## MMP0344 (Conserved hypothetical archaeal protein) in Methanococcus maripaludis [Q6M0C7]

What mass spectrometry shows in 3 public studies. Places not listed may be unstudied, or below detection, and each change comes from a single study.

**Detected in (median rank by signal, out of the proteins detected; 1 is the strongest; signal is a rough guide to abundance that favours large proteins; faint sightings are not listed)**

cultured cells	rank 170 of 730 (3 studies, 170 to 350)
cultured cells (Methanococcus maripaludis with Desulfovibrio vulgaris)	rank 610 of 3000 (1 study)

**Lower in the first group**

HR2 coculture sample 300 vs ancestral coculture, in syntrophic coculture of Methanococcus maripaludis and Desulfovibrio vulgaris: 1.7× (n=5)